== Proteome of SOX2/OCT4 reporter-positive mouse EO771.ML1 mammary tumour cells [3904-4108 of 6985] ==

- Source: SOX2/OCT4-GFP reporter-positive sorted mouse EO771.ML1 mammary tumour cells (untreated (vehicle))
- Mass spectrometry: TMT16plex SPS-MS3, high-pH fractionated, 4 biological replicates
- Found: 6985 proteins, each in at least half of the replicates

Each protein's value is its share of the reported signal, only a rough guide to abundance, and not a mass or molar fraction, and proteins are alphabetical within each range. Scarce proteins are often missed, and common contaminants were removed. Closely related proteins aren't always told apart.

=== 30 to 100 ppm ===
Symbol,Protein name
1810030O07Rik,Uncharacterized protein
A0A068F126,Glyco-gag polyprotein
Aagab,Alpha- and gamma-adaptin-binding protein p34
Abhd12,Lysophosphatidylserine lipase ABHD12
Ablim1,Actin-binding LIM protein 1
Acvr1,Activin receptor type-1
Afap1,Actin filament-associated protein 1
Aff4,AF4/FMR2 family member 4
Agpat5,1-acyl-sn-glycerol-3-phosphate acyltransferase epsilon
Aldh1l1,10-formyltetrahydrofolate dehydrogenase
Anapc5,Uncharacterized protein
Angptl2,Angiopoietin-related protein 2
Apobec3,DNA dC->dU-editing enzyme APOBEC-3
Arglu1,Arginine and glutamate-rich protein 1
Arhgap22,Rho GTPase-activating protein 22
Arhgef10l,Rho guanine nucleotide exchange factor 10-like protein
Armh3,Armadillo-like helical domain-containing protein 3
Asb6,Ankyrin repeat and SOCS box-containing protein 6
Atg2a,Autophagy-related protein 2 homolog A
Atl2,Atlastin-2
Atpaf1,ATP synthase mitochondrial F1 complex assembly factor 1
Baz2b,Bromodomain adjacent to zinc finger domain protein 2B
Bend3,BEN domain-containing protein 3
Brpf1,"Bromodomain and PHD finger containing, 1"
Casp1,Caspase-1
Casp9,Caspase9
Ccnd2,Ccnd2 protein
Cd9,CD9 antigen
Cds2,Phosphatidate cytidylyltransferase
Cep350,Centrosome-associated protein 350
Cept1,Choline/ethanolaminephosphotransferase 1
Clk2-scamp3,Secretory carrier-associated membrane protein
Clk4,Dual specificity protein kinase CLK4
Col6a2,Collagen alpha-2(VI) chain
Coq5,"2-methoxy-6-polyprenyl-1,4-benzoquinol methylase, mitochondrial"
Coq6,"Ubiquinone biosynthesis monooxygenase COQ6, mitochondrial"
Cotl1,Cotl1 protein
Ctbp1,C-terminal-binding protein 1
Cyb5r1,NADH-cytochrome b5 reductase 1
Dcaf5,WD_REPEATS_REGION domain-containing protein
Dda1,DET1- and DDB1-associated protein 1
Ddx55,RNA helicase
Ddx60,DEAD (Asp-Glu-Ala-Asp) box polypeptide 60
Dgcr8,Microprocessor complex subunit DGCR8
Dicer1,Endoribonuclease Dicer
Dis3l,DIS3-like exonuclease 1
Dlg5,Disks large homolog 5
Dppa2,Developmental pluripotency associated 2
Dppa4,Developmental pluripotency-associated protein 4
Ecsit,"Evolutionarily conserved signaling intermediate in Toll pathway, mitochondrial"
Eif4a2,Eukaryotic initiation factor 4A-II
Elob,Elongin-B
Elp5,Elongator complex protein 5
Emb,Uncharacterized protein
Epc2,Enhancer of polycomb homolog 2
Ercc2,Helicase ATP-binding domain-containing protein
Ethe1,"Persulfide dioxygenase ETHE1, mitochondrial"
Exosc5,Uncharacterized protein
Fbxo3,F-box only protein 3
Fdft1,Uncharacterized protein
Fnbp1l,Formin-binding protein 1-like
Fosl2,Fos-related antigen 2
Foxp1,Forkhead box protein P1
Gale,UDP-glucose 4-epimerase
Galnt4,Polypeptide N-acetylgalactosaminyltransferase 4
Gemin2,Gem-associated protein 2
Glrx,"Glutaredoxin, isoform CRA_a"
Gm45837,Phosphodiesterase
Gmeb1,Glucocorticoid modulatory element-binding protein 1
Gnaq,Guanine nucleotide-binding protein G(q) subunit alpha
Gns,N-acetylglucosamine-6-sulfatase
Gpatch1,G patch domain-containing protein 1
Gspt2,Eukaryotic peptide chain release factor GTP-binding subunit ERF3B
Guf1,"Translation factor Guf1, mitochondrial"
Gzf1,GDNF-inducible zinc finger protein 1
H1-5,Histone H1.5
Haus1,HAUS augmin-like complex subunit 1
Hmg20a,High mobility group protein 20A
Hoxd10,Homeobox protein Hox-D10
Hps6,BLOC-2 complex member HPS6
Iffo2,Intermediate filament family orphan 2
Igf1r,Tyrosine-protein kinase receptor
Ints5,Integrator complex subunit 5
Iqsec1,IQ motif and SEC7 domain-containing protein 1
Irf9,Interferon regulatory factor 9
Isca1,"Iron-sulfur cluster assembly 1 homolog, mitochondrial"
Itga1,Integrin alpha-1
Junb,Jun-B oncogene
Kansl3,KAT8 regulatory NSL complex subunit 3
Kif18b,Kinesin-like protein KIF18B
Klhl11,Kelch-like 11 (Drosophila)
Lamb2,Laminin subunit beta-2
Lats1,Serine/threonine-protein kinase LATS1
Maea,E3 ubiquitin-protein transferase MAEA
Manba,Beta-mannosidase
Mcub,"Calcium uniporter regulatory subunit MCUb, mitochondrial"
Micu2,"Calcium uptake protein 2, mitochondrial"
Mlh1,DNA mismatch repair protein Mlh1
Mms22l,Protein MMS22-like
Mrpl2,"39S ribosomal protein L2, mitochondrial"
Mrpl28,Large ribosomal subunit protein bL28m
Mrpl54,Large ribosomal subunit protein mL54
Mrps28,Small ribosomal subunit protein bS1m
Msantd2,Myb/SANT-like DNA-binding domain-containing protein 2
Mtmr3,"MCG9626, isoform CRA_b"
Naa40,N-alpha-acetyltransferase 40
Nadk,NAD kinase
Ndufb7,NADH dehydrogenase [ubiquinone] 1 beta subcomplex subunit 7
Nek6,Serine/threonine-protein kinase Nek6
Nexn,Nexilin
Nhsl1,NHS-like protein 1
Nme7,Nucleoside diphosphate kinase homolog 7
Npc2,ML domain-containing protein
Nsmce1,"Non-SMC element 1 homolog (S. cerevisiae), isoform CRA_b"
Nt5dc1,5'-nucleotidase domain-containing protein 1
Nudt4,"Nudix (Nucleoside diphosphate linked moiety X)-type motif 4, isoform CRA_b"
Nus1,Dehydrodolichyl diphosphate synthase complex subunit Nus1
Odf2,Outer dense fiber protein 2
Olr1,Oxidized low-density lipoprotein receptor 1
Orc5,Origin recognition complex subunit 5
Orc6,Origin recognition complex subunit 6
Osbpl8,Oxysterol-binding protein-related protein 8
Osbpl9,Oxysterol-binding protein
Paip2,Polyadenylate-binding protein-interacting protein 2
Parl,"Presenilins-associated rhomboid-like protein, mitochondrial"
Phf2,Lysine-specific demethylase PHF2
Pih1d1,PIH1 domain-containing protein 1
Pinx1,PIN2/TERF1-interacting telomerase inhibitor 1
Pir,Pirin
Pithd1,PITH domain-containing protein 1
Plcd3,"1-phosphatidylinositol 4,5-bisphosphate phosphodiesterase delta-3"
Plekhm2,Pleckstrin homology domain-containing family M member 2
Plekho2,Pleckstrin homology domain-containing family O member 2
Pnpla6,Patatin-like phospholipase domain-containing protein 6
Ppm1l,Protein phosphatase 1L
Ppp1r11,E3 ubiquitin-protein ligase PPP1R11
Prc1,Protein regulator of cytokinesis 1
Psen1,Presenilin
Psmb6,Proteasome subunit beta type-6
Ptbp3,Polypyrimidine tract-binding protein 3
Pycr2,Pyrroline-5-carboxylate reductase
Rab34,Ras-related protein Rab-34
Rab5a,Ras-related protein Rab-5A
Rab5b,"RAB5B, member RAS oncogene family"
Rap2b,Ras-related protein Rap-2
Rbm8a,RNA-binding protein 8A
Recql4,ATP-dependent DNA helicase Q4
Rfx1,MHC class II regulatory factor RFX1
Rin1,Ras and Rab interactor 1
Rint1,RAD50-interacting protein 1
Rlig1,RNA ligase 1
Rnpc3,RNA-binding region-containing protein 3
Rpp25l,Ribonuclease P protein subunit p25-like protein
Rps6kb1,Ribosomal protein S6 kinase beta-1
Rpusd4,"Pseudouridylate synthase RPUSD4, mitochondrial"
Rtp4,Receptor-transporting protein 4
S100a4,Protein S100-A4
Samtor,S-adenosylmethionine sensor upstream of mTORC1
Sap130,Histone deacetylase complex subunit SAP130
Sec62,Translocation protein SEC62
Selenof,Selenoprotein F
Sh3bgrl2,SH3 domain-binding glutamic acid-rich-like protein
Slain2,SLAIN motif-containing protein 2
Slc20a2,Sodium-dependent phosphate transporter 2
Slc25a11,"Solute carrier family 25 (Mitochondrial carrier oxoglutarate carrier), member 11, isoform CRA_b"
Slc38a10,Putative sodium-coupled neutral amino acid transporter 10
Sms,Spermine synthase
Smyd2,N-lysine methyltransferase SMYD2
Spata5l1,AAA domain-containing protein
Srgap3,SLIT-ROBO Rho GTPase-activating protein 3
Steap1,Dudulin
Suds3,Sin3 histone deacetylase corepressor complex component SDS3
Sumf1,Formylglycine-generating enzyme
Synj1,Synaptojanin-1
Syvn1,E3 ubiquitin-protein ligase synoviolin
Taf1,Transcription initiation factor TFIID subunit
Taf4a,TATA-binding protein associated factor TAFII135
Taf5,Transcription initiation factor TFIID subunit 5
Tbc1d31,TBC1 domain family member 31
Terf2ip,Telomeric repeat-binding factor 2-interacting protein 1
Tfe3,Transcription factor E3
Timm17b,Mitochondrial import inner membrane translocase subunit TIM17
Tmem181b-ps,"Predicted gene, 547127"
Tmem9b,Transmembrane protein 9B
Tmlhe,"Trimethyllysine dioxygenase, mitochondrial"
Trim12c,Tripartite motif-containing 12C
Trmt10a,tRNA methyltransferase 10 homolog A
Trmt11,tRNA (guanine(10)-N2)-methyltransferase homolog
Tulp3,Tubby-related protein 3
Ubac2,Ubiquitin-associated domain-containing protein 2
Ubxn6,UBX domain-containing protein 6
Upp1,Uridine phosphorylase 1
Uqcc2,Ubiquinol-cytochrome c reductase complex assembly factor 2
Uqcrfs1,"Cytochrome b-c1 complex subunit Rieske, mitochondrial"
Uqcrh,"Cytochrome b-c1 complex subunit 6, mitochondrial"
Vangl1,Vang-like protein 1
Vps45,Vacuolar protein sorting-associated protein 45
Xaf1,XIAP-associated factor 1
Xpo6,Exportin-6
Zeb1,Zinc finger E-box-binding homeobox 1
Zfp217,Zinc finger protein 217
Znf143,Zinc finger protein 143
Znf277,Zinc finger protein 277
Znf281,Zinc finger protein 281
Znf687,Zinc finger protein 687